# Choroid proteome of albino hyperopic guinea pigs at postnatal day 14 (1 to 478 of 6692)

The choroid is the vascular layer between the retina and the sclera, and it supplies the outer retina with blood. Choroids were dissected from young albino guinea pigs that had spontaneously developed hyperopic eyes, a myopia-prone state. Proteins were labelled with isobaric tags and measured by mass spectrometry.

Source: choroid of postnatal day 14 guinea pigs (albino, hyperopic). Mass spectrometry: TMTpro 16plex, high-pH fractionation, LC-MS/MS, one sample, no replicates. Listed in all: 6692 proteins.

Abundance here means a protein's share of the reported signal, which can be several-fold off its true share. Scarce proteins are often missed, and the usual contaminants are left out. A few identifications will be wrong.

gene,protein_id,description,amount (%)
Alb,Q6WDN9,Preproalbumin,1.1
FLNA,A0A286Y2K5,Uncharacterized protein,0.59
SPTAN1,A0A286XLL1,Uncharacterized protein,0.5
PLEC,A0A286XBZ1,Uncharacterized protein,0.46
SPTBN1,A0A286XTX7,Spectrin beta chain,0.45
Vim,B5A9S3,Vimentin,0.45
DYNC1H1,H0V2C0,Uncharacterized protein,0.41
LOC100726872,H0UWJ0,Transferrin-like domain-containing protein,0.41
MYH9,H0UTQ3,Uncharacterized protein,0.4
ACTG1,A0A286XYY5,Uncharacterized protein,0.38
TLN1,H0UTV0,Uncharacterized protein,0.36
LRP1,A0A286XIH8,Uncharacterized protein,0.31
VCL,A0A286X7Z0,Uncharacterized protein,0.29
CLTC,H0V5M6,Clathrin heavy chain,0.28
AKAP12,H0V5Q1,Uncharacterized protein,0.25
MSN,H0V9B7,FERM domain-containing protein,0.25
HSP90B1,A0A286XR93,HATPase_c domain-containing protein,0.23
FLNB,H0VH35,Uncharacterized protein,0.23
EPB41L2,H0VKT6,Erythrocyte membrane protein band 4.1 like 2,0.22
ACTN4,A0A286XH11,Uncharacterized protein,0.21
UTRN,H0UUU7,Utrophin,0.21
LMNA,H0VYG3,Lamin A/C,0.2
MACF1,H0VH85,Uncharacterized protein,0.19
APOB,H0V4A3,Vitellogenin domain-containing protein,0.19
LOC100720944,H0UWE7,Globin A1,0.19
TUBB,A0A286XDY8,Tubulin beta chain,0.19
HSPA8,H0V2J1,Uncharacterized protein,0.19
Hspa5,H0VLM3,Uncharacterized protein,0.18
CALR,H0UUR0,Uncharacterized protein,0.17
MYH11,H0VCX1,Uncharacterized protein,0.17
MAP1B,H0V795,Uncharacterized protein,0.17
HSP90AB1,H0V1W9,HATPase_c domain-containing protein,0.17
MYH10,H0V2D1,Myosin heavy chain 10,0.17
IQGAP1,H0VQ01,Uncharacterized protein,0.17
Plg,H0VJK2,Plasminogen,0.16
ANXA2,H0V7P8,Annexin,0.16
Gapdh,B5AN23,Glyceraldehyde-3-phosphate dehydrogenase,0.16
Q60486,Q60486,Alpha-macroglobulin,0.16
XDH,H0V4L5,Uncharacterized protein,0.16
NCL,H0UVA7,Uncharacterized protein,0.16
Serpina3k,H0VT62,SERPIN domain-containing protein,0.15
EEF2,H0VTY8,Tr-type G domain-containing protein,0.15
LOC100733423,A0A286XMJ1,Aldedh domain-containing protein,0.15
PKM,H0VDN8,Pyruvate kinase,0.15
MAP4,A0A286XGW9,Microtubule-associated protein,0.14
SYNE2,A0A286XKZ6,Uncharacterized protein,0.14
Q9WTT1,Q9WTT1,Antithrombin III,0.14
MYOF,H0VFK3,Myoferlin,0.14
CANX,H0V0G1,Uncharacterized protein,0.14
PDIA3,H0VBS1,Protein disulfide-isomerase,0.13
TLN2,A0A286XDN7,Uncharacterized protein,0.13
C3,H0W536,Complement C3,0.13
Eno1,A9YWS9,Alpha-enolase,0.13
C4,P19069,Complement C4,0.13
FASN,H0UY83,Carrier domain-containing protein,0.13
TPM2,H0UTU8,Uncharacterized protein,0.13
PGK1,A0A286XRU5,Phosphoglycerate kinase,0.12
HSPG2,H0W6G2,Uncharacterized protein,0.12
RRBP1,H0W9W4,Rib_recp_KP_reg domain-containing protein,0.12
CALD1,H0W792,Uncharacterized protein,0.12
EPRS,A0A286XVI6,Bifunctional glutamate/proline--tRNA ligase,0.12
GC,H0VTA4,Uncharacterized protein,0.12
COL12A1,H0VQX1,Uncharacterized protein,0.12
LOC100717510,A0A286XDV6,Histone H2B,0.12
PGM2,H0VP49,Uncharacterized protein,0.12
DPYSL3,H0VBB2,Amidohydro-rel domain-containing protein,0.12
SPTBN2,H0VPB1,Spectrin beta chain,0.12
HSPA4,H0V2D0,Uncharacterized protein,0.12
Ppia,H0VXN4,Peptidyl-prolyl cis-trans isomerase,0.11
HSP90AA1,H0UXJ8,HATPase_c domain-containing protein,0.11
atp1a1,B3SI06,Sodium/potassium-transporting ATPase subunit alpha,0.11
COPA,A0A286XE72,Coatomer subunit alpha,0.11
HNRNPA2B1,A0A286XDN9,Uncharacterized protein,0.11
HNRNPM,A0A286Y2R3,Uncharacterized protein,0.11
Gstm2,Q91Y83,Glutathione S-transferase,0.11
IQGAP2,H0W616,Uncharacterized protein,0.11
MYO1C,A0A286Y116,Uncharacterized protein,0.11
STIP1,A0A286XCL4,Uncharacterized protein,0.11
ACTN1,A0A286XSM3,Uncharacterized protein,0.11
EEA1,H0VR73,Early endosome antigen 1,0.11
PRPF8,H0VGR9,MPN domain-containing protein,0.11
HK1,A0A286Y4Y7,Uncharacterized protein,0.11
C5,H0UY41,Uncharacterized protein,0.11
Fbn1,A0A286XIB3,Uncharacterized protein,0.11
UBA1,H0UZR6,UBA_e1_C domain-containing protein,0.11
PYGB,H0WCW9,"Alpha-1,4 glucan phosphorylase",0.11
HDLBP,A0A286XPE5,Uncharacterized protein,0.11
Vwf,H0UV08,Uncharacterized protein,0.11
CP,A0A286XCE4,Uncharacterized protein,0.11
ROCK1,A0A286XKW0,Rho-associated protein kinase,0.11
CTNNA1,H0VNL9,Uncharacterized protein,0.11
Q60488,Q60488,Murinoglobulin,0.11
ANPEP,H0UYQ6,Aminopeptidase,0.1
GDI2,H0VNS2,Rab GDP dissociation inhibitor,0.1
PDIA4,H0V2B9,Protein disulfide-isomerase A4,0.1
YWHAZ,A0A286XIL7,14_3_3 domain-containing protein,0.1
ENPEP,H0UUI1,Aminopeptidase,0.1
EZR,A0A286Y5Y5,FERM domain-containing protein,0.1
LOC111756490,H0W865,Histone H4,0.1
CCT8,A0A286XKC7,Uncharacterized protein,0.1
VCP,A0A286Y676,Uncharacterized protein,0.099
LAP3,H0VLV4,CYTOSOL_AP domain-containing protein,0.099
CAND1,H0UX20,TIP120 domain-containing protein,0.099
RBP3,A0A286Y009,Retinol-binding protein 3,0.099
LMNB1,H0VNL4,Uncharacterized protein,0.099
HRG,H0W2U2,Uncharacterized protein,0.098
TAGLN,A0A286XLN5,Transgelin,0.097
Ap2b1,H0VGF4,AP complex subunit beta,0.097
ITIH4,H0UTK9,Uncharacterized protein,0.097
P4HB,H0VL04,Protein disulfide-isomerase,0.097
SELENBP1,A0A286X797,Uncharacterized protein,0.096
HNRNPU,H0VK81,Uncharacterized protein,0.094
Parp1,H0VTU7,Poly [ADP-ribose] polymerase,0.094
HADHA,H0V6P1,Uncharacterized protein,0.093
ANXA6,A0A286X7S2,Annexin,0.091
Matr3,H0VQ72,Uncharacterized protein,0.091
Cfl1,A0A286XU57,ADF-H domain-containing protein,0.091
AP2A1,H0V4P1,AP-2 complex subunit alpha,0.091
GOT2,A0A286Y4Y3,Aspartate aminotransferase,0.091
TPR,H0WA32,"Translocated promoter region, nuclear basket protein",0.09
Eef1a1,H0V2B3,Elongation factor 1-alpha,0.09
KTN1,H0VRS6,Rib_recp_KP_reg domain-containing protein,0.09
SND1,H0V7D2,Staphylococcal nuclease domain-containing protein,0.09
RBP1,A0A286Y521,FABP domain-containing protein,0.09
Pdcd6ip,H0V0D8,BRO1 domain-containing protein,0.089
ANXA5,A0A286XBT5,Annexin,0.089
Ubc,A0A286Y335,Uncharacterized protein,0.088
MYLK,H0V3V2,Uncharacterized protein,0.088
Cfh,H0V657,Uncharacterized protein,0.088
ATP5F1A,H0VM26,ATP synthase subunit alpha,0.088
ANXA3,H0VMD9,Annexin,0.088
Q8R4Z8,Q8R4Z8,WD repeat1 protein,0.088
DDB1,A0A286XPJ3,CPSF_A domain-containing protein,0.087
Ywhae,A0A286XVS2,14_3_3 domain-containing protein,0.087
LAMB1,A0A286X8W2,Uncharacterized protein,0.087
ROCK2,H0VLY1,Rho-associated protein kinase,0.086
ITGA1,H0VP97,VWFA domain-containing protein,0.085
TJP1,H0VI14,Uncharacterized protein,0.084
CCT3,A0A286XU15,T-complex protein 1 subunit gamma,0.084
EIF3A,A0A286XC28,Eukaryotic translation initiation factor 3 subunit A,0.084
MYH3,A0A286XXQ1,Uncharacterized protein,0.083
PLS3,A0A286XFV9,Plastin 3,0.083
FERMT2,H0VEQ1,PH domain-containing protein,0.083
TOP2B,H0VTB2,DNA topoisomerase 2,0.083
SNRNP200,H0V8J7,Uncharacterized protein,0.083
TNS1,H0UW51,Tensin 1,0.083
PNP,A0A286Y5A4,Purine nucleoside phosphorylase,0.082
ACO2,A0A286XB06,"Aconitate hydratase, mitochondrial",0.082
EHD2,H0W104,Uncharacterized protein,0.082
ITGAV,H0VT70,Integrin_alpha2 domain-containing protein,0.082
HSPD1,H0W1Z7,"60 kDa heat shock protein, mitochondrial",0.081
PPP1R12A,H0V275,Protein phosphatase 1 regulatory subunit,0.081
KIF5B,H0VBZ6,Kinesin-like protein,0.081
PLXNB2,H0VS14,Sema domain-containing protein,0.081
RLBP1,H0VF29,CRAL-TRIO domain-containing protein,0.081
FHL1,A0A286X8T7,Uncharacterized protein,0.08
Cat,H0VLR7,Catalase,0.08
ATP5F1B,H0VZD9,ATP synthase subunit beta,0.08
HIST1H1C,H0WBQ6,H15 domain-containing protein,0.08
SERPINA3,H0WD53,SERPIN domain-containing protein,0.08
DES,H0UYM1,IF rod domain-containing protein,0.08
COPB2,H0VRK1,Coatomer subunit beta',0.08
SERPINH1,H0W5L8,SERPIN domain-containing protein,0.079
DHX9,A0A286XUL4,Uncharacterized protein,0.079
Dctn1,A0A286Y4R5,CAP-Gly domain-containing protein,0.079
AKR1A1,H0VM25,Aldo_ket_red domain-containing protein,0.079
TPI1,H0VL82,Triosephosphate isomerase,0.079
Lmnb2,A0A286XTM8,Uncharacterized protein,0.078
RPL3,H0VFZ5,Uncharacterized protein,0.078
FN1,A0A286XIX4,Uncharacterized protein,0.078
SPTA1,H0W5L2,Uncharacterized protein,0.077
SMC3,H0VDK8,Structural maintenance of chromosomes protein,0.077
SPTB,H0W0A9,Spectrin beta chain,0.077
PC,A0A286Y531,Pyruvate carboxylase,0.077
FABP5,A9QUC5,E-FABP,0.077
PREP,H0VLA8,Uncharacterized protein,0.077
ALDH7A1,A0A286XCX3,Aldedh domain-containing protein,0.076
NPEPPS,H0V823,Aminopeptidase,0.076
GSTM1,H0VAX0,Glutathione S-transferase,0.076
RBMX,H0VKT5,RRM domain-containing protein,0.076
LAMC1,H0VBS9,Uncharacterized protein,0.076
UBR4,H0VBF5,UBR-type domain-containing protein,0.076
HSPA9,H0UYD9,Uncharacterized protein,0.075
ACLY,H0VHR6,ATP-citrate synthase,0.075
AGL,H0VJR7,Uncharacterized protein,0.075
RPN1,H0V2D5,Dolichyl-diphosphooligosaccharide--protein glycosyltransferase subunit 1,0.075
Cfi,H0V2M6,Uncharacterized protein,0.075
TKT,H0UT42,Transket_pyr domain-containing protein,0.075
PYGL,H0V733,"Alpha-1,4 glucan phosphorylase",0.075
Hnrnpc,H0UWA3,RRM domain-containing protein,0.074
Ilk,H0VLM2,Uncharacterized protein,0.074
LOC100724384,H0V4A5,Transcription intermediary factor 1-beta,0.074
GPI,H0VCM3,Glucose-6-phosphate isomerase,0.073
ADD3,A0A286XGN7,Aldolase_II domain-containing protein,0.073
Cap1,H0V674,Adenylyl cyclase-associated protein,0.073
CCT4,H0UXQ5,T-complex protein 1 subunit delta,0.073
MDH2,H0VG84,Malate dehydrogenase,0.073
POR,H0V790,NADPH--cytochrome P450 reductase,0.072
RANBP2,H0UTT9,Uncharacterized protein,0.072
PPIB,A0A286XJS2,Peptidyl-prolyl cis-trans isomerase,0.072
HNRNPR,A0A286Y1C2,Uncharacterized protein,0.072
DPYSL2,H0W639,Amidohydro-rel domain-containing protein,0.072
CTNNB1,H0UZN6,Uncharacterized protein,0.072
Lta4h,H0VMU9,Leukotriene A(4) hydrolase,0.071
SMC1A,H0VEX7,Structural maintenance of chromosomes protein,0.071
UGGT1,H0VJA5,Uncharacterized protein,0.071
MAP1A,H0W917,Uncharacterized protein,0.071
THRAP3,H0VU24,Uncharacterized protein,0.071
Cct7,A0A286XDF0,T-complex protein 1 subunit eta,0.071
MDH1,H0VHL7,Malate dehydrogenase,0.071
CTNND1,A0A286XPZ0,Uncharacterized protein,0.071
FLNC,A0A286X8H0,Uncharacterized protein,0.071
GOT1,H0VCS7,Aspartate aminotransferase,0.071
HNRNPA3,H0V2Q9,Uncharacterized protein,0.071
CLIC4,A0A286XFD8,Chloride intracellular channel protein,0.07
Slk,H0UV68,Uncharacterized protein,0.07
ITGB1,H0VDM6,Integrin beta,0.07
GSTP1,H0W9D3,Uncharacterized protein,0.07
GANAB,H0V1E2,Gal_mutarotas_2 domain-containing protein,0.069
EIF4G1,H0V9V6,Uncharacterized protein,0.069
SEPT7,H0VLM1,Septin-type G domain-containing protein,0.069
Cfb,H0VUK8,Uncharacterized protein,0.069
ANK2,A0A286XYD0,Ankyrin 2,0.069
RPS4X,H0V7K1,40S ribosomal protein S4,0.068
IMMT,H0VLA9,MICOS complex subunit MIC60,0.068
IGF2R,A0A286XCM2,Fibronectin type-II domain-containing protein,0.068
LOC100721277,H0VFG8,ATP-dependent RNA helicase DDX1,0.068
LOC100733646,A0A286XNK2,Histone H2A,0.068
AKR1C1,H0V018,Aldo_ket_red domain-containing protein,0.068
Eif4a2,A0A286XUP2,Uncharacterized protein,0.067
HSPA12A,A0A286X943,Uncharacterized protein,0.067
Hnrnpul2,H0UUL3,B30.2/SPRY domain-containing protein,0.067
SF3B3,H0UU89,CPSF_A domain-containing protein,0.067
TALDO1,H0UXA8,Transaldolase,0.067
GMDS,H0VL08,NAD(P)-bd_dom domain-containing protein,0.067
SOD1,Q53YS8,Cu/Zn superoxide dismutase,0.067
BCAP31,H0VCJ0,Uncharacterized protein,0.067
PRDX1,H0VQC2,Thioredoxin domain-containing protein,0.067
IDH1,H0VP28,Isocitrate dehydrogenase,0.067
SF3B1,H0VEF4,SF3b1 domain-containing protein,0.066
HSPB1,A0A286Y457,SHSP domain-containing protein,0.066
LOC100717205,H0WBX1,Heat shock protein family A (Hsp70) member 1B,0.066
USP5,H0VL76,Ubiquitin carboxyl-terminal hydrolase,0.066
SEPT9,A0A286XFQ3,Septin-type G domain-containing protein,0.066
CLIP1,A0A286Y5G5,Uncharacterized protein,0.066
Serpinb6,B6V685,Serpin B6,0.066
TOP1,H0VDS9,DNA topoisomerase I,0.065
AP2A2,H0VIB5,AP-2 complex subunit alpha,0.065
LOC100713875,A0A286XIP7,L-lactate dehydrogenase,0.065
CNDP2,H0V3G6,M20_dimer domain-containing protein,0.065
St13,H0UY79,TPR_REGION domain-containing protein,0.065
SEC31A,H0VBA1,WD_REPEATS_REGION domain-containing protein,0.065
TPM3,A0A286XPU3,Uncharacterized protein,0.065
Aldoa,A0A286Y5K0,Fructose-bisphosphate aldolase,0.065
CAPN2,H0VWP6,Uncharacterized protein,0.065
OGDH,A0A286Y4G8,Transket_pyr domain-containing protein,0.064
BSG,H0W577,Uncharacterized protein,0.064
GSTM3,A0A286XF83,Uncharacterized protein,0.064
Krt18,H0UYZ2,IF rod domain-containing protein,0.064
PGM1,H0VZZ5,Uncharacterized protein,0.064
LOC100723623,H0UYS1,Annexin,0.064
ARCN1,H0W849,Coatomer subunit delta,0.064
DNM2,A0A286XQ70,Uncharacterized protein,0.064
Sag,A4L9L4,S-antigen,0.064
ESYT1,H0VS15,Uncharacterized protein,0.064
ILF3,H0VPE3,Uncharacterized protein,0.064
CSRP1,A0A286XX81,Uncharacterized protein,0.064
RPS3,A0A286XTB7,KH type-2 domain-containing protein,0.063
COL14A1,H0VCI1,Uncharacterized protein,0.063
CALU,A0A286XUI5,Uncharacterized protein,0.063
Mprip,A0A286Y569,Uncharacterized protein,0.063
ANXA4,H0V9E1,Annexin,0.063
CCT2,A0A286XZI0,Uncharacterized protein,0.063
NCKAP1,H0VK83,Uncharacterized protein,0.062
Nars,H0VN93,AA_TRNA_LIGASE_II domain-containing protein,0.062
FAM129B,H0WBG8,PH domain-containing protein,0.062
RAB1A,A0A286X8E8,Uncharacterized protein,0.062
AP2M1,A0A286XBP6,MHD domain-containing protein,0.062
HUWE1,H0V4J4,Uncharacterized protein,0.062
BASP1,A0A286XVQ3,Brain abundant membrane attached signal protein 1,0.062
PFN1,A0A286XW34,Profilin,0.062
FSCN1,H0VBD5,Fascin,0.061
ATP2A3,H0VA60,Calcium-transporting ATPase,0.061
SEC23A,H0W6X4,Protein transport protein SEC23,0.061
Krt8,H0UYY9,IF rod domain-containing protein,0.061
RAB8A,A0A286Y274,Uncharacterized protein,0.061
KPNB1,A0A286XL74,Importin N-terminal domain-containing protein,0.061
Sept2,H0VPA8,Septin-type G domain-containing protein,0.061
IARS,H0UUT0,"Isoleucine--tRNA ligase, cytoplasmic",0.061
CYFIP1,A0A286XFR2,Cytoplasmic FMR1-interacting protein,0.061
XPNPEP1,A0A286XWY9,Uncharacterized protein,0.061
ARHGDIA,A0A286Y348,Rho GDP-dissociation inhibitor 1,0.061
SLC9A3R1,A0A286XLN2,Na(+)/H(+) exchange regulatory cofactor NHE-RF,0.061
KNG1,H0VM59,Uncharacterized protein,0.06
ARPC2,A0A286XW44,Arp2/3 complex 34 kDa subunit,0.06
CALM1,H0UYK2,Uncharacterized protein,0.06
GCN1,H0UTV3,TOG domain-containing protein,0.06
NDUFS1,H0V5Q8,Uncharacterized protein,0.06
ACO1,H0V1M9,Uncharacterized protein,0.06
AKR1B1,H0UVV9,Aldo_ket_red domain-containing protein,0.06
NNT,A0A286XYT8,Uncharacterized protein,0.06
FOLH1,A0A286XLX4,Uncharacterized protein,0.059
ABCC1,H0V453,Uncharacterized protein,0.059
ATP2B1,H0VTK1,Calcium-transporting ATPase,0.059
DARS,H0V3J6,AA_TRNA_LIGASE_II domain-containing protein,0.059
ADA,H0V758,A_deaminase domain-containing protein,0.059
SORBS2,H0V481,Uncharacterized protein,0.059
DDX17,A0A286XLB5,Uncharacterized protein,0.059
F2,H0VZS4,Uncharacterized protein,0.059
Hnrnpl,H0VAL1,Uncharacterized protein,0.059
THBS1,H0VRT7,Uncharacterized protein,0.058
APOE,H0V9M0,Apolipoprotein E,0.058
ALDOC,H0W3T8,Fructose-bisphosphate aldolase,0.058
ITPR1,A0A286XQ72,Uncharacterized protein,0.058
LOC100734047,H0VCN9,Protein phosphatase 2 scaffold subunit Aalpha,0.058
THOP1,H0VW42,Peptidase_M3 domain-containing protein,0.058
GLG1,H0VQW6,Uncharacterized protein,0.058
MYL12B,A0A286XI00,Uncharacterized protein,0.058
HADHB,A0A286XZ17,Uncharacterized protein,0.058
Aldh2,A0A286XPF7,Aldedh domain-containing protein,0.058
AHCYL1,A0A286XYR4,AdoHcyase_NAD domain-containing protein,0.058
PALM2AKAP2,H0W2S5,AKAP2_C domain-containing protein,0.058
ARPC1B,H0WDA4,Actin-related protein 2/3 complex subunit,0.057
VPS35,A0A286XSU9,Vacuolar protein sorting-associated protein 35,0.057
RPS3A,H0VTN3,40S ribosomal protein S3a,0.057
CCT5,H0UXK6,Uncharacterized protein,0.057
FUBP1,H0UZA4,Uncharacterized protein,0.057
YARS,H0VF09,Tyrosine--tRNA ligase,0.057
PSMD1,H0UTX6,26S proteasome non-ATPase regulatory subunit 1,0.057
LGALS1,A0A286XYN3,Galectin,0.056
TCP1,A0A286XHI9,Uncharacterized protein,0.056
HSPA2,A0A286XLG8,Heat shock protein family A (Hsp70) member 2,0.056
Chd4,H0VCI4,Uncharacterized protein,0.056
HMGB1P1,H0WAS6,High mobility group protein B1,0.056
DLG1,A0A286XY03,Discs large MAGUK scaffold protein 1,0.056
KANK2,H0VWP4,ANK_REP_REGION domain-containing protein,0.056
FKBP4,H0UYL6,Peptidylprolyl isomerase,0.056
DMD,H0VDU5,Uncharacterized protein,0.056
G6PD,H0W6W1,Glucose-6-phosphate 1-dehydrogenase,0.056
SSB,A0A286XPF3,Uncharacterized protein,0.055
RACK1,H0VCZ6,WD_REPEATS_REGION domain-containing protein,0.055
ANXA1,H0VRE3,Annexin,0.055
COPB1,H0VSV2,Coatomer subunit beta,0.055
Cse1l,A0A286XCP2,Importin N-terminal domain-containing protein,0.055
STAT1,H0VLZ0,Signal transducer and activator of transcription,0.055
SRRT,A0A286XE19,Uncharacterized protein,0.055
EHD4,H0VT72,EH domain containing 4,0.055
WARS,H0V2R8,WHEP-TRS domain-containing protein,0.055
YWHAQ,H0VIX2,14_3_3 domain-containing protein,0.054
DHX15,H0V7U8,Uncharacterized protein,0.054
PPA1,H0VQ28,Uncharacterized protein,0.054
Mrc2,H0VIL3,Uncharacterized protein,0.054
MYO1D,A0A286XT54,Uncharacterized protein,0.054
YWHAG,A0A286XP66,14_3_3 domain-containing protein,0.054
ACADVL,A0A286Y3I1,Uncharacterized protein,0.054
USO1,H0VKL0,Uncharacterized protein,0.054
PAK2,A0A286XBE2,Non-specific serine/threonine protein kinase,0.054
Camk2d,H0V2G6,Protein kinase domain-containing protein,0.053
RDX,H0V0S9,FERM domain-containing protein,0.053
SAFB,H0W4K7,Uncharacterized protein,0.053
LOC100717337,H0VTV3,MX dynamin like GTPase 1,0.053
XPO1,A0A286XB55,Exportin 1,0.053
RARS,H0V9Z5,Uncharacterized protein,0.053
Glud1,H0V4U2,Glutamate dehydrogenase,0.053
ALDH9A1,H0VT52,Aldedh domain-containing protein,0.053
AOC3,H0VLQ1,Amine oxidase,0.053
EHD1,H0VBP7,Uncharacterized protein,0.053
CKAP4,A0A286XJA8,Cytoskeleton associated protein 4,0.053
ACAA2,H0V3U6,Uncharacterized protein,0.053
FKBP10,A0A286XN39,Peptidylprolyl isomerase,0.053
AARS,H0UYE7,AA_TRNA_LIGASE_II_ALA domain-containing protein,0.052
EPB41L3,H0V335,FERM domain-containing protein,0.052
DDAH2,H0UX52,Uncharacterized protein,0.052
ALDH6A1,H0USZ7,Aldedh domain-containing protein,0.052
DYSF,H0VGC4,Uncharacterized protein,0.052
DOCK9,H0UW64,Dedicator of cytokinesis 9,0.052
EEF1G,H0WBQ8,Uncharacterized protein,0.052
ATP6V1A,H0VLR3,Uncharacterized protein,0.052
MAO-A,Q99NA8,Amine oxidase,0.052
SNX2,H0VG43,PX domain-containing protein,0.052
RO60,H0UUF3,TROVE domain-containing protein,0.052
ADD1,H0V0P2,Aldolase_II domain-containing protein,0.052
Hp1bp3,H0VNU3,Uncharacterized protein,0.052
ATIC,H0VM96,5-aminoimidazole-4-carboxamide ribonucleotide formyltransferase/IMP cyclohydrolase,0.051
CTTN,H0V5R5,SH3 domain-containing protein,0.051
ARHGAP1,H0VMU7,Uncharacterized protein,0.051
PARK7,H0V8R3,DJ-1_PfpI domain-containing protein,0.051
PTPN23,H0WCJ1,"Protein tyrosine phosphatase, non-receptor type 23",0.051
MTHFD1,H0VMZ6,Uncharacterized protein,0.051
CUL5,A0A286Y136,CULLIN_2 domain-containing protein,0.051
LDHB,A0A286XQT7,L-lactate dehydrogenase,0.051
VWA5A,H0V3L3,Uncharacterized protein,0.051
CCAR2,H0VI64,DBC1 domain-containing protein,0.051
SLC2A1,H0UUD0,MFS domain-containing protein,0.051
PSMD12,A0A286XUH4,PCI domain-containing protein,0.051
PGD,H0VZ24,"6-phosphogluconate dehydrogenase, decarboxylating",0.051
Lrpprc,H0UTE6,PPR_long domain-containing protein,0.051
Pabpc1,H0VMJ6,Polyadenylate-binding protein,0.051
COL6A3,A0A286XZP1,Uncharacterized protein,0.05
ACAT1,H0VSG3,Uncharacterized protein,0.05
Nsf,A0A286XMP6,Uncharacterized protein,0.05
DDX39B,H0UYB6,Uncharacterized protein,0.05
PSIP1,A0A286X7D3,PWWP domain-containing protein,0.05
SLC25A5,H0VE35,Uncharacterized protein,0.05
PGM3,A0A286XR47,Phosphoacetylglucosamine mutase,0.05
CAPN1,H0V233,Uncharacterized protein,0.05
LCP1,H0UXD2,Uncharacterized protein,0.05
SWAP70,H0VGE4,PH domain-containing protein,0.05
AHCY,H0VRQ8,AdoHcyase_NAD domain-containing protein,0.05
DOCK1,A0A286XSG8,Uncharacterized protein,0.049
GTF2I,A0A286XEF6,Uncharacterized protein,0.049
Hsd17b4,H0VG24,Uncharacterized protein,0.049
TBCD,H0VEQ7,TFCD_C domain-containing protein,0.049
KIAA1217,H0V173,Uncharacterized protein,0.049
LAMA4,H0V7J1,Uncharacterized protein,0.049
Rpl5,A0A286XN91,Ribosomal_L18_c domain-containing protein,0.049
SNTB1,H0V6C3,Uncharacterized protein,0.049
Ddx3x,H0VP03,Uncharacterized protein,0.049
HIP1,H0V8T8,Uncharacterized protein,0.049
RAB11B,A0A286X9A2,Uncharacterized protein,0.049
Mcam,H0W3A3,Uncharacterized protein,0.049
Trim28,H0V673,Uncharacterized protein,0.049
NRP1,H0VDN9,Neuropilin,0.049
ANXA11,H0W1K3,Annexin,0.049
SLC25A3,H0VJK3,Uncharacterized protein,0.049
PRDX6,A0A286Y2Y5,Thioredoxin domain-containing protein,0.049
KHSRP,H0V4S0,Uncharacterized protein,0.048
LMAN1,H0VJ37,L-type lectin-like domain-containing protein,0.048
PFKP,H0UW67,ATP-dependent 6-phosphofructokinase,0.048
PSMC1,A0A286Y146,AAA domain-containing protein,0.048
ALDH4A1,A0A286XK04,Multifunctional fusion protein,0.048
CYGB,A0A286Y4B9,GLOBIN domain-containing protein,0.048
PITPNA,A0A286XRZ5,Uncharacterized protein,0.048
Nqo1,A0A2C9F1E7,Flavodoxin_2 domain-containing protein,0.048
RECK,H0V8Z9,Reversion inducing cysteine rich protein with kazal motifs,0.048
PGAM1,A0A286XRJ7,Phosphoglycerate mutase,0.048
LMOD1,A0A286XFQ1,WH2 domain-containing protein,0.048
GSPT1,H0VEH8,Tr-type G domain-containing protein,0.048
Sdha,H0VDG4,"Succinate dehydrogenase [ubiquinone] flavoprotein subunit, mitochondrial",0.048
UGP2,A0A286XPM0,UTP--glucose-1-phosphate uridylyltransferase,0.048
CAVIN1,A0A286XRH4,Uncharacterized protein,0.048
RNPEP,A0A286XLG9,Leuk-A4-hydro_C domain-containing protein,0.048
FABP4,A0A286Y458,FABP domain-containing protein,0.048
SUPT16H,H0UYT0,Uncharacterized protein,0.048
CCT6A,H0V927,Uncharacterized protein,0.048
TPM4,H0VP72,Uncharacterized protein,0.048
PRKCSH,H0VXY7,EF-hand domain-containing protein,0.048
MRC1,H0V7A3,Uncharacterized protein,0.048
Ctsd,H0VCH6,Peptidase A1 domain-containing protein,0.048
CACNA2D1,A0A286XBD8,VWFA domain-containing protein,0.048
RTCB,H0VR32,tRNA-splicing ligase RtcB homolog,0.048
H2AFY,H0UTZ2,Core histone macro-H2A,0.048
SLC25A12,H0VRX2,Uncharacterized protein,0.048
PSMD2,A0A286XHV6,26S proteasome non-ATPase regulatory subunit 2,0.047
PRMT1,A0A286XMM5,Methyltransf_25 domain-containing protein,0.047
GEMIN4,A0A286XME6,Uncharacterized protein,0.047
LOC100727341,H0VAC1,Eukaryotic translation initiation factor 3 subunit C,0.047
Nme1,H0V5A7,Nucleoside diphosphate kinase,0.047
Rps6,H0V1L6,40S ribosomal protein S6,0.047
HSPA4L,H0V8F4,Heat shock protein family A (Hsp70) member 4 like,0.047
PSME1,A0A286XCQ3,Uncharacterized protein,0.047
AK3,H0VKB1,"GTP:AMP phosphotransferase AK3, mitochondrial",0.047
EFTUD2,A0A286XKS1,Tr-type G domain-containing protein,0.047
Arpc1a,H0UX08,Actin-related protein 2/3 complex subunit,0.047
VARS,A0A286Y5Q0,GST C-terminal domain-containing protein,0.047
LTF,A0A286Y4A0,Uncharacterized protein,0.047
STXBP1,A0A286XMJ3,Uncharacterized protein,0.047
RNH1,H0VDD0,Uncharacterized protein,0.047
SEPT11,A0A286Y1R8,Septin-type G domain-containing protein,0.047
CASK,H0VHV2,Uncharacterized protein,0.047
VDAC2,A0A286XKL2,Uncharacterized protein,0.046
ATP2A2,A0A286XFU8,Calcium-transporting ATPase,0.046
HARS,H0VE29,"Histidine--tRNA ligase, cytoplasmic",0.046
ABR,A0A286XL87,Uncharacterized protein,0.046
ITIH3,A0A286XAX7,Uncharacterized protein,0.046
PSMD3,H0VSM1,PCI domain-containing protein,0.046
Vdac1,H0W405,Uncharacterized protein,0.046
LOC100723118,A0A286Y3P9,Aldo_ket_red domain-containing protein,0.046

Blood proteins rank highly, including albumin, a transferrin-like protein, apolipoprotein B, plasminogen, antithrombin III and globin. This reflects the dense blood supply of the choroid. Cytoskeletal and adhesion proteins such as filamin A, talin, vinculin and smooth-muscle myosin (MYH11) also rank high, fitting its vessels and stromal cells.